**TUBA1B Tubulin alpha chain, Macaca fascicularis [I7G2D1]**

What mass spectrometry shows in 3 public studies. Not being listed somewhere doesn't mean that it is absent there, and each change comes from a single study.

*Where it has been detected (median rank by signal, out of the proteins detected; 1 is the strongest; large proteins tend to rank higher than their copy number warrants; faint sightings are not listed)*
- cerebral cortex; no. 1 of 5300 (1 study)
- spinal cord; no. 6 of 5200 (1 study)
- sperm; no. 660 of 1500 (1 study)

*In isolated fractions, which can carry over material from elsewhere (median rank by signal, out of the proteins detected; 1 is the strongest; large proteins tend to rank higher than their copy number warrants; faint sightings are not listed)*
- cerebral cortex, synaptosomes; no. 65 of 7900 (1 study)